PE P-17:1_18:1

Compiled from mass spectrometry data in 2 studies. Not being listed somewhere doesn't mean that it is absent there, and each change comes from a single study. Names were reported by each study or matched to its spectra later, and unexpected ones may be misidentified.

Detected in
• mPDAC1 cells (Mus musculus); 1 study
• pancreatic cancer cells (Mus musculus); 1 study
• brain (Mus musculus); 1 study

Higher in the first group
• lipid-depleted vs lipid-replete serum, in RPMI, in KrasG12D; Trp53-null mouse pancreatic ductal adenocarcinoma cells (mPDAC1) cultured in RPMI-1640: 4.3x (n=3)